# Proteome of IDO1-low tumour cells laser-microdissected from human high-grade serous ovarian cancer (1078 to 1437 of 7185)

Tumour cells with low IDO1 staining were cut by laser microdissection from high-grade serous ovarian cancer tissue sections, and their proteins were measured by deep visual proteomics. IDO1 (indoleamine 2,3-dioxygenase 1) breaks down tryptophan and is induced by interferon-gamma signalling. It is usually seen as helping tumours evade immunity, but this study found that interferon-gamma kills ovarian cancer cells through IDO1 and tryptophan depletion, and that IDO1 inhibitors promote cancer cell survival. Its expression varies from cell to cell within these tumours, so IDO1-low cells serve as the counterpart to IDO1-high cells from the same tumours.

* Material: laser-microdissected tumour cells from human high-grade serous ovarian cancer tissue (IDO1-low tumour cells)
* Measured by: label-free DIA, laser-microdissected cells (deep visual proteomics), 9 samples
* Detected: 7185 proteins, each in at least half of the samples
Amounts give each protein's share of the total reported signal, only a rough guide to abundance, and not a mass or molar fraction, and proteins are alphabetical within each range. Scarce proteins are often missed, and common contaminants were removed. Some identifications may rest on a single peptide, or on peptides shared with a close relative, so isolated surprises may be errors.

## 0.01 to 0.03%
Symbol	Accession	Protein name
ABCF1	Q8NE71	ATP-binding cassette sub-family F member 1
ABHD10	Q9NUJ1	Palmitoyl-protein thioesterase ABHD10, mitochondrial
ABHD14B	Q96IU4	Putative protein-lysine deacylase ABHD14B
ACAD9	Q9H845	Complex I assembly factor ACAD9, mitochondrial
ACAT1	P24752	Acetyl-CoA acetyltransferase, mitochondrial
ACOT7	O00154	Cytosolic acyl coenzyme A thioester hydrolase
ACTL6A	O96019	Actin-like protein 6A
ACTN1	P12814	Alpha-actinin-1
ADNP	Q9H2P0	Activity-dependent neuroprotector homeobox protein
ADRM1	Q16186	Proteasomal ubiquitin receptor ADRM1
ADSS2	P30520	Adenylosuccinate synthetase isozyme 2
AFG2A	Q8NB90	ATPase family gene 2 protein homolog A
AHCYL1	O43865	S-adenosylhomocysteine hydrolase-like protein 1
AHSA1	O95433	Activator of 90 kDa heat shock protein ATPase homolog 1
AIMP2	Q13155	Aminoacyl tRNA synthase complex-interacting multifunctional protein 2
AK1	P00568	Adenylate kinase isoenzyme 1
AKR7A2	O43488	Aflatoxin B1 aldehyde reductase member 2
ALDH1B1	P30837	Aldehyde dehydrogenase X, mitochondrial
ALDH6A1	Q02252	Methylmalonate-semialdehyde/malonate-semialdehyde dehydrogenase [acylating], mitochondrial
ALDOC	P09972	Fructose-bisphosphate aldolase C
AMPD2	Q01433	AMP deaminase 2
AP1B1	Q10567	AP-1 complex subunit beta-1
AP2M1	Q96CW1	AP-2 complex subunit mu
APEH	P13798	Acylamino-acid-releasing enzyme
APOD	P05090	Apolipoprotein D
APOO	Q9BUR5	MICOS complex subunit MIC26
ARF6	P62330	ADP-ribosylation factor 6
ARFIP1	P53367	Arfaptin-1
ARHGAP1	Q07960	Rho GTPase-activating protein 1
ARL8A	Q96BM9	ADP-ribosylation factor-like protein 8A
ARPC1A	Q92747	Actin-related protein 2/3 complex subunit 1A
ASH2L	Q9UBL3	Set1/Ash2 histone methyltransferase complex subunit ASH2
ASNS	P08243	Asparagine synthetase [glutamine-hydrolyzing]
ASRGL1	Q7L266	Isoaspartyl peptidase/L-asparaginase
ATAD3A	Q9NVI7	ATPase family AAA domain-containing protein 3A
ATG2A	Q2TAZ0	Autophagy-related protein 2 homolog A
ATP5MF	P56134	ATP synthase F(0) complex subunit f, mitochondrial
B2M	P61769	Beta-2-microglobulin
BACC1	Q8IXM2	BPTF-associated chromatin complex component 1
BAG6	P46379	Large proline-rich protein BAG6
BLVRB	P30043	Flavin reductase (NADPH)
BOLA2	Q9H3K6	BolA-like protein 2
BOP1	Q14137	Ribosome biogenesis protein BOP1
BPNT1	O95861	3'(2'),5'-bisphosphate nucleotidase 1
BROX	Q5VW32	BRO1 domain-containing protein BROX
C3	P01024	Complement C3
CACYBP	Q9HB71	Calcyclin-binding protein
CAST	P20810	Calpastatin
CCDC124	Q96CT7	Coiled-coil domain-containing protein 124
CD38	P28907	ADP-ribosyl cyclase/cyclic ADP-ribose hydrolase 1
CD74	P04233	HLA class II histocompatibility antigen gamma chain
CDC37	Q16543	Hsp90 co-chaperone Cdc37
CDC73	Q6P1J9	Parafibromin
CDK11B	P21127	Cyclin-dependent kinase 11B
CFAP99	D6REC4	Cilia- and flagella-associated protein 99
CGN	Q9P2M7	Cingulin
CHERP	Q8IWX8	Calcium homeostasis endoplasmic reticulum protein
CHMP2A	O43633	Charged multivesicular body protein 2a
CMAS	Q8NFW8	N-acylneuraminate cytidylyltransferase
CNOT1	A5YKK6	CCR4-NOT transcription complex subunit 1
COL1A2	P08123	Collagen alpha-2(I) chain
COPG1	Q9Y678	Coatomer subunit gamma-1
COPS3	Q9UNS2	COP9 signalosome complex subunit 3
COPS4	Q9BT78	COP9 signalosome complex subunit 4
COPZ1	P61923	Coatomer subunit zeta-1
CREB1	P16220	Cyclic AMP-responsive element-binding protein 1
CSNK2B	P67870	Casein kinase II subunit beta
CTSC	P53634	Dipeptidyl peptidase 1
CTSZ	Q9UBR2	Cathepsin Z
DARS2	Q6PI48	Aspartate--tRNA ligase, mitochondrial
DBN1	Q16643	Drebrin
DBT	P11182	Lipoamide acyltransferase component of branched-chain alpha-keto acid dehydrogenase complex, mitochondrial
DDX18	Q9NVP1	ATP-dependent RNA helicase DDX18
DDX39A	O00148	ATP-dependent RNA helicase DDX39A
DDX46	Q7L014	Probable ATP-dependent RNA helicase DDX46
DDX54	Q8TDD1	ATP-dependent RNA helicase DDX54
DDX56	Q9NY93	Probable ATP-dependent RNA helicase DDX56
DDX6	P26196	Probable ATP-dependent RNA helicase DDX6
DENR	O43583	Density-regulated protein
DIABLO	Q9NR28	Diablo IAP-binding mitochondrial protein
DNAJA1	P31689	DnaJ homolog subfamily A member 1
DNAJA2	O60884	DnaJ homolog subfamily A member 2
DNAJB1	P25685	DnaJ homolog subfamily B member 1
DNAJC8	O75937	DnaJ homolog subfamily C member 8
DPYSL2	Q16555	Dihydropyrimidinase-related protein 2
DR1	Q01658	Protein Dr1
DRG1	Q9Y295	Developmentally-regulated GTP-binding protein 1
DUT	P33316	Deoxyuridine 5'-triphosphate nucleotidohydrolase, mitochondrial
DYNC1I2	Q13409	Cytoplasmic dynein 1 intermediate chain 2
EBP	Q15125	3-beta-hydroxysteroid-Delta(8),Delta(7)-isomerase
ECH1	Q13011	Delta(3,5)-Delta(2,4)-dienoyl-CoA isomerase, mitochondrial
ECHS1	P30084	Enoyl-CoA hydratase, mitochondrial
EIF2S2	P20042	Eukaryotic translation initiation factor 2 subunit 2
EIF3G	O75821	Eukaryotic translation initiation factor 3 subunit G
EIF3I	Q13347	Eukaryotic translation initiation factor 3 subunit I
EIF4G2	P78344	Eukaryotic translation initiation factor 4 gamma 2
ELOC	Q15369	Elongin-C
ENAH	Q8N8S7	Protein enabled homolog
EPB41L2	O43491	Band 4.1-like protein 2
EPS8L2	Q9H6S3	Epidermal growth factor receptor kinase substrate 8-like protein 2
ESD	P10768	S-formylglutathione hydrolase
F11R	Q9Y624	Junctional adhesion molecule A
FAHD1	Q6P587	Oxaloacetate tautomerase FAHD1, mitochondrial
FAM162A	Q96A26	Protein FAM162A
FARSA	Q9Y285	Phenylalanine--tRNA ligase alpha subunit
FDXR	P22570	NADPH:adrenodoxin oxidoreductase, mitochondrial
FIP1L1	Q6UN15	Pre-mRNA 3'-end-processing factor FIP1
FKBP10	Q96AY3	Peptidyl-prolyl cis-trans isomerase FKBP10
FKBP9	O95302	Peptidyl-prolyl cis-trans isomerase FKBP9
FLOT1	O75955	Flotillin-1
GAA	P10253	Lysosomal alpha-glucosidase
GALE	Q14376	UDP-glucose 4-epimerase
GATD3	P0DPI2	Glutamine amidotransferase-like class 1 domain-containing protein 3, mitochondrial
GBP1	P32455	Guanylate-binding protein 1
GCA	P28676	Grancalcin
GCC1	Q96CN9	GRIP and coiled-coil domain-containing protein 1
GCN1	Q92616	Stalled ribosome sensor GCN1
GDI1	P31150	Rab GDP dissociation inhibitor alpha
GFM1	Q96RP9	Elongation factor G, mitochondrial
GGH	Q92820	Gamma-glutamyl hydrolase
GMDS	O60547	GDP-mannose 4,6 dehydratase
GMFB	P60983	Glia maturation factor beta
GMPPB	Q9Y5P6	Mannose-1-phosphate guanylyltransferase catalytic subunit beta
GNAS	P63092	Guanine nucleotide-binding protein G(s) subunit alpha isoforms short
GNPDA1	P46926	Glucosamine-6-phosphate deaminase 1
GOLM1	Q8NBJ4	Golgi membrane protein 1
GPS1	Q13098	COP9 signalosome complex subunit 1
GPX1	P07203	Glutathione peroxidase 1
GRPEL1	Q9HAV7	GrpE protein homolog 1, mitochondrial
GSDMA	Q96QA5	Gasdermin-A
GSDMD	P57764	Gasdermin-D
GTPBP4	Q9BZE4	GTP-binding protein 4
HAL	P42357	Histidine ammonia-lyase
HCFC1	P51610	Host cell factor 1
HDHD3	Q9BSH5	Haloacid dehalogenase-like hydrolase domain-containing protein 3
HEATR1	Q9H583	HEAT repeat-containing protein 1
HEBP1	Q9NRV9	Heme-binding protein 1
HEXB	P07686	Beta-hexosaminidase subunit beta
HGS	O14964	Hepatocyte growth factor-regulated tyrosine kinase substrate
HIBCH	Q6NVY1	3-hydroxyisobutyryl-CoA hydrolase, mitochondrial
HLA-DRA	P01903	HLA class II histocompatibility antigen, DR alpha chain
HLA-DRB1	P01911	HLA class II histocompatibility antigen, DRB1 beta chain
HM13	Q8TCT9	Signal peptide peptidase
HPCAL1	P37235	Hippocalcin-like protein 1
HSPBP1	Q9NZL4	Hsp70-binding protein 1
HUWE1	Q7Z6Z7	E3 ubiquitin-protein ligase HUWE1
IARS2	Q9NSE4	Isoleucine--tRNA ligase, mitochondrial
IDH3A	P50213	Isocitrate dehydrogenase [NAD] subunit alpha, mitochondrial
IFI16	Q16666	Gamma-interferon-inducible protein 16
IFITM3	Q01628	Interferon-induced transmembrane protein 3
IGF2BP3	O00425	Insulin-like growth factor 2 mRNA-binding protein 3
IGKV3-20	P01619	Immunoglobulin kappa variable 3-20
IGKV3-7/IGKV3D-7/IGKV3-15	A0A075B6H7	Probable non-functional immunoglobulin kappa variable 3-7
ILKAP	Q9H0C8	Integrin-linked kinase-associated serine/threonine phosphatase 2C
IPO4	Q8TEX9	Importin-4
IPO5	O00410	Importin-5
ISG15	P05161	Ubiquitin-like protein ISG15
ISOC1	Q96CN7	Isochorismatase domain-containing protein 1
IVD	P26440	Isovaleryl-CoA dehydrogenase, mitochondrial
KARS1	Q15046	Lysine--tRNA ligase
KRR1	Q13601	KRR1 small subunit processome component homolog
KTN1	Q86UP2	Kinectin
LAMA5	O15230	Laminin subunit alpha-5
LAMC1	P11047	Laminin subunit gamma-1
LARS1	Q9P2J5	Leucine--tRNA ligase, cytoplasmic
LEMD2	Q8NC56	LEM domain-containing protein 2
LSM2	Q9Y333	U6 snRNA-associated Sm-like protein LSm2
LSM7	Q9UK45	U6 snRNA-associated Sm-like protein LSm7
LUC7L3	O95232	Luc7-like protein 3
MAOB	P27338	Amine oxidase [flavin-containing] B
MARCKS	P29966	Myristoylated alanine-rich C-kinase substrate
MARS1	P56192	Methionine--tRNA ligase, cytoplasmic
MAVS	Q7Z434	Mitochondrial antiviral-signaling protein
MBOAT7	Q96N66	Membrane-bound acylglycerophosphatidylinositol O-acyltransferase MBOAT7
MED20	Q9H944	Mediator of RNA polymerase II transcription subunit 20
MEIS1	O00470	Homeobox protein Meis1
MRE11	P49959	Double-strand break repair protein MRE11
MRTO4	Q9UKD2	mRNA turnover protein 4 homolog
MT-ATP6	P00846	ATP synthase F(0) complex subunit a
MT-ND6	P03923	NADH-ubiquinone oxidoreductase chain 6
MTCH2	Q9Y6C9	Mitochondrial carrier homolog 2
MTPN	P58546	Myotrophin
MTREX	P42285	Exosome RNA helicase MTR4
MYG1	Q9HB07	MYG1 exonuclease
MYOF	Q9NZM1	Myoferlin
NAB2	Q15742	NGFI-A-binding protein 2
NBN	O60934	Nibrin
NCBP1	Q09161	Nuclear cap-binding protein subunit 1
NCOA5	Q9HCD5	Nuclear receptor coactivator 5
NCSTN	Q92542	Nicastrin
NDUFB4	O95168	NADH dehydrogenase [ubiquinone] 1 beta subcomplex subunit 4
NELFE	P18615	Negative elongation factor E
NIBAN2	Q96TA1	Protein Niban 2
NOL9	Q5SY16	Polynucleotide 5'-hydroxyl-kinase NOL9
NOP16	Q9Y3C1	Nucleolar protein 16
NSDHL	Q15738	Sterol-4-alpha-carboxylate 3-dehydrogenase, decarboxylating
NSUN2	Q08J23	RNA cytosine C(5)-methyltransferase NSUN2
NUDT5	Q9UKK9	ADP-sugar pyrophosphatase
NUP155	O75694	Nuclear pore complex protein Nup155
NUP210	Q8TEM1	Nuclear pore membrane glycoprotein 210
NUP214	P35658	Nuclear pore complex protein Nup214
OGA	O60502	Protein O-GlcNAcase
OSBP	P22059	Oxysterol-binding protein 1
PAFAH1B1	P43034	Platelet-activating factor acetylhydrolase IB subunit beta
PAK1	Q13153	Serine/threonine-protein kinase PAK 1
PAK2	Q13177	Serine/threonine-protein kinase PAK 2
PAX8	Q06710	Paired box protein Pax-8
PCNP	Q8WW12	PEST proteolytic signal-containing nuclear protein
PCYT1A	P49585	Choline-phosphate cytidylyltransferase A
PDCD11	Q14690	Protein RRP5 homolog
PDCD6IP	Q8WUM4	Programmed cell death 6-interacting protein
PDXK	O00764	Pyridoxal kinase
PEA15	Q15121	Astrocytic phosphoprotein PEA-15
PEF1	Q9UBV8	Peflin
PES1	O00541	Pescadillo homolog
PGM2	Q96G03	Phosphopentomutase
PGRMC2	O15173	Membrane-associated progesterone receptor component 2
PIN1	Q13526	Peptidyl-prolyl cis-trans isomerase NIMA-interacting 1
PIN4	Q9Y237	Peptidyl-prolyl cis-trans isomerase NIMA-interacting 4
PLCH1	Q4KWH8	1-phosphatidylinositol 4,5-bisphosphate phosphodiesterase eta-1
PLP2	Q04941	Proteolipid protein 2
PLRG1	O43660	Pleiotropic regulator 1
PMPCB	O75439	Mitochondrial-processing peptidase subunit beta
PODXL	O00592	Podocalyxin
POLD2	P49005	DNA polymerase delta subunit 2
POLR2C	P19387	DNA-directed RNA polymerase II subunit RPB3
POLR2M	Q6EEV4	DNA-directed RNA polymerase II subunit GRINL1A, isoforms 4/5
PPCS	Q9HAB8	Phosphopantothenate--cysteine ligase
PPIH	O43447	Peptidyl-prolyl cis-trans isomerase H
PPP1R12B	O60237	Protein phosphatase 1 regulatory subunit 12B
PREB	Q9HCU5	Guanine nucleotide-exchange factor SEC12
PREP	P48147	Prolyl endopeptidase
PRKACA	P17612	cAMP-dependent protein kinase catalytic subunit alpha
PRKAR1A	P10644	cAMP-dependent protein kinase type I-alpha regulatory subunit
PRPF31	Q8WWY3	U4/U6 small nuclear ribonucleoprotein Prp31
PRPF38B	Q5VTL8	Pre-mRNA-splicing factor 38B
PSIP1	O75475	PC4 and SFRS1-interacting protein
PSMB8	P28062	Proteasome subunit beta type-8
PSMB9	P28065	Proteasome subunit beta type-9
PSMD14	O00487	26S proteasome non-ATPase regulatory subunit 14
PSMD4	P55036	26S proteasome non-ATPase regulatory subunit 4
PSMD8	P48556	26S proteasome non-ATPase regulatory subunit 8
PSME3	P61289	Proteasome activator complex subunit 3
PSMG2	Q969U7	Proteasome assembly chaperone 2
PTPA	Q15257	Serine/threonine-protein phosphatase 2A activator
PTPN11	Q06124	Tyrosine-protein phosphatase non-receptor type 11
PUM1	Q14671	Pumilio homolog 1
PYGL	P06737	Glycogen phosphorylase, liver form
RAB14	P61106	Ras-related protein Rab-14
RAB18	Q9NP72	Ras-related protein Rab-18
RALB	P11234	Ras-related protein Ral-B
RANBP3	Q9H6Z4	Ran-binding protein 3
RAVER1	Q8IY67	Ribonucleoprotein PTB-binding 1
RBBP6	Q7Z6E9	E3 ubiquitin-protein ligase RBBP6
RBM12	Q9NTZ6	RNA-binding protein 12
RBM12B	Q8IXT5	RNA-binding protein 12B
RBM17	Q96I25	Splicing factor 45
RBM25	P49756	RNA-binding protein 25
RBM42	Q9BTD8	RNA-binding protein 42
RECQL	P46063	ATP-dependent DNA helicase Q1
RFC4	P35249	Replication factor C subunit 4
RFC5	P40937	Replication factor C subunit 5
RHOA	P61586	Transforming protein RhoA
RPF2	Q9H7B2	Ribosome production factor 2 homolog
RPL39/RPL39P5	P62891	Large ribosomal subunit protein eL39
RRP12	Q5JTH9	RRP12-like protein
RRP9	O43818	U3 small nucleolar RNA-interacting protein 2
RTRAF	Q9Y224	RNA transcription, translation and transport factor protein
S100A8	P05109	Protein S100-A8
SAFB2	Q14151	Scaffold attachment factor B2
SAR1A	Q9NR31	Small COPII coat GTPase SAR1A
SART1	O43290	U4/U6.U5 tri-snRNP-associated protein 1
SCCPDH	Q8NBX0	Saccharopine dehydrogenase-like oxidoreductase
SCG3	Q8WXD2	Secretogranin-3
SEC23B	Q15437	Protein transport protein Sec23B
SEC24C	P53992	Protein transport protein Sec24C
SEPTIN7	Q16181	Septin-7
SERBP1	Q8NC51	SERPINE1 mRNA-binding protein 1
SF3A3	Q12874	Splicing factor 3A subunit 3
SH3BGRL	O75368	Adapter SH3BGRL
SH3BGRL3	Q9H299	SH3 domain-binding glutamic acid-rich-like protein 3
SHMT1	P34896	Serine hydroxymethyltransferase, cytosolic
SLC27A6	Q9Y2P4	Long-chain fatty acid transport protein 6
SLFN5	Q08AF3	Schlafen family member 5
SLTM	Q9NWH9	SAFB-like transcription modulator
SMARCB1	Q12824	SWI/SNF-related matrix-associated actin-dependent regulator of chromatin subfamily B member 1
SMARCC2	Q8TAQ2	SWI/SNF complex subunit SMARCC2
SMARCE1	Q969G3	SWI/SNF-related matrix-associated actin-dependent regulator of chromatin subfamily E member 1
SMC3	Q9UQE7	Structural maintenance of chromosomes protein 3
SMS	P52788	Spermine synthase
SMU1	Q2TAY7	WD40 repeat-containing protein SMU1
SPCS1	Q9Y6A9	Signal peptidase complex subunit 1
SPOUT1	Q5T280	28S rRNA (uridine-N(3))-methyltransferase
SPTLC1	O15269	Serine palmitoyltransferase 1
SQOR	Q9Y6N5	Sulfide:quinone oxidoreductase, mitochondrial
SRP54	P61011	Signal recognition particle subunit SRP54
SRSF10	O75494	Serine/arginine-rich splicing factor 10
SRSF5	Q13243	Serine/arginine-rich splicing factor 5
SSR3	Q9UNL2	Translocon-associated protein subunit gamma
STAG2	Q8N3U4	Cohesin subunit SA-2
STAT3	P40763	Signal transducer and activator of transcription 3
STRAP	Q9Y3F4	Serine-threonine kinase receptor-associated protein
STS	P08842	Steryl-sulfatase
STT3B	Q8TCJ2	Dolichyl-diphosphooligosaccharide--protein glycosyltransferase subunit STT3B
SUGT1	Q9Y2Z0	Protein SGT1 homolog
SURF6	O75683	Surfeit locus protein 6
SYNGR2	O43760	Synaptogyrin-2
TACSTD2	P09758	Tumor-associated calcium signal transducer 2
TAP2	Q03519	Antigen peptide transporter 2
TBL1XR1	Q9BZK7	F-box-like/WD repeat-containing protein TBL1XR1
TCOF1	Q13428	Treacle protein
TES	Q9UGI8	Testin
TFG	Q92734	Protein TFG
TGM2	P21980	Protein-glutamine gamma-glutamyltransferase 2
THEM6	Q8WUY1	Protein THEM6
THUMPD1	Q9NXG2	THUMP domain-containing protein 1
THY1	P04216	Thy-1 membrane glycoprotein
TIMM13	Q9Y5L4	Mitochondrial import inner membrane translocase subunit Tim13
TIMM9	Q9Y5J7	Mitochondrial import inner membrane translocase subunit Tim9
TIPRL	O75663	TIP41-like protein
TMEM205	Q6UW68	Transmembrane protein 205
TMEM43	Q9BTV4	Transmembrane protein 43
TMSB4X	P62328	Thymosin beta-4
TNKS1BP1	Q9C0C2	182 kDa tankyrase-1-binding protein
TOMM34	Q15785	Mitochondrial import receptor subunit TOM34
TOMM70	O94826	Mitochondrial import receptor subunit TOM70
TOR1AIP1	Q5JTV8	Torsin-1A-interacting protein 1
TPD52	P55327	Tumor protein D52
TRIM25	Q14258	E3 ubiquitin/ISG15 ligase TRIM25
TRIM3	O75382	Tripartite motif-containing protein 3
TRMT10C	Q7L0Y3	tRNA methyltransferase 10 homolog C
UBA2	Q9UBT2	SUMO-activating enzyme subunit 2
UBAP2L	Q14157	Ubiquitin-associated protein 2-like
UBE2L3	P68036	Ubiquitin-conjugating enzyme E2 L3
UBL5	Q9BZL1	Ubiquitin-like protein 5
UBQLN4	Q9NRR5	Ubiquilin-4
UBXN1	Q04323	UBX domain-containing protein 1
UBXN7	O94888	UBX domain-containing protein 7
UFM1	P61960	Ubiquitin-fold modifier 1
UQCRQ	O14949	Cytochrome b-c1 complex subunit 8
USO1	O60763	General vesicular transport factor p115
USP15	Q9Y4E8	Ubiquitin carboxyl-terminal hydrolase 15
USP39	Q53GS9	Ubiquitin carboxyl-terminal hydrolase 39
UTP11	Q9Y3A2	Probable U3 small nucleolar RNA-associated protein 11
UTP3	Q9NQZ2	Something about silencing protein 10
VDAC3	Q9Y277	Non-selective voltage-gated ion channel VDAC3
VPS29	Q9UBQ0	Vacuolar protein sorting-associated protein 29
WASF2	Q9Y6W5	Actin-binding protein WASF2
WASL	O00401	Actin nucleation-promoting factor WASL
WDR43	Q15061	WD repeat-containing protein 43
WDR70	Q9NW82	WD repeat-containing protein 70
WRNIP1	Q96S55	ATPase WRNIP1
XPO4	Q9C0E2	Exportin-4
YAP1	P46937	Transcriptional coactivator YAP1
YARS1	P54577	Tyrosine--tRNA ligase, cytoplasmic
ZNF207	O43670	BUB3-interacting and GLEBS motif-containing protein ZNF207
ZNF326	Q5BKZ1	DBIRD complex subunit ZNF326
ZNF638	Q14966	Zinc finger protein 638
ZRANB2	O95218	Zinc finger Ran-binding domain-containing protein 2
ZYX	Q15942	Zyxin